Tb927.9.13030 – QA-SNARE protein putative in Trypanosoma brucei [Tb927.9.13030:mRNA-p1]

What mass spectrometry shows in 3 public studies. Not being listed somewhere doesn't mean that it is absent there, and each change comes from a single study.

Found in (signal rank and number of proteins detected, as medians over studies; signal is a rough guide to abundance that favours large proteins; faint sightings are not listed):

- bloodstream form | no. 1800 of 3900 (1 study)
- cultured cells | no. 2100 of 3800 (2 studies, 1900 to 2200)

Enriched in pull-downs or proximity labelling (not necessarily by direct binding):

- CARP3-BirA* proximity labelling vs control — streptavidin pull-downs from Trypanosoma brucei bloodstream forms — 22× (n=3)